## TUBB2B (Tubulin beta-2B chain) in Bos taurus

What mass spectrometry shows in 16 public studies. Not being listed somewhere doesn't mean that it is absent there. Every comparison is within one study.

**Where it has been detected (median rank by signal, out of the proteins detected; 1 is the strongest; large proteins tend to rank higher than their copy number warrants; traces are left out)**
granulosa cells	rank 84 of 4100 (1 study)
vitreous humor	rank 110 of 1200 (1 study)
endometrial epithelial cells	rank 380 of 1700 (1 study)
Brie cheese (microbial community with Bos taurus)	rank 420 of 1400 (1 study)
cumulus cells	rank 540 of 2100 (1 study)
blood serum	rank 260 of 400 (1 study)
cerebral cortex	rank 470 of 1200 (1 study)
sperm	rank 740 of 1700 (3 studies, 570 to 890)
arcuate nucleus	rank 2400 of 4300 (1 study)

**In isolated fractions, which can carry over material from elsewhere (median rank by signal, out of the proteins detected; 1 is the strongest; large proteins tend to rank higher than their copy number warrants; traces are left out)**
vitreous humor, extracellular vesicles	rank 15 of 970 (1 study)
rod outer segments, membranes	rank 38 of 2900 (1 study)
lens cortex, soluble fraction	rank 87 of 710 (1 study)
retinal rod outer segment discs, membranes	rank 83 of 380 (1 study)
uterine fluid, extracellular vesicles	rank 300 of 1600 (2 studies, 240 to 360)

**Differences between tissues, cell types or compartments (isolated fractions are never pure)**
outer cortex region 2 vs inner cortex — soluble fraction of lens cortex fiber cells from bovine lenses — 2.6-fold higher (n=4)